Title: Thioredoxin domain-containing protein 5 (Txndc5) in Cricetulus griseus

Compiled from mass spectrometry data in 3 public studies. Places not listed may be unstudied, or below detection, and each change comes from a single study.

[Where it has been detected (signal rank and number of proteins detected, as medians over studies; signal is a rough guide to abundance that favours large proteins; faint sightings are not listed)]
• CHO cells	#120 of 1100 (1 study)
• CHO-K1 cells	#180 of 820 (2 studies, 180 to 190)

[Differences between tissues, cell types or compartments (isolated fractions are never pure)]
• small extracellular vesicles vs microvesicles, late death phase — Cricetulus griseus CHO-K1 cells — quantified only in EV late death (n=2)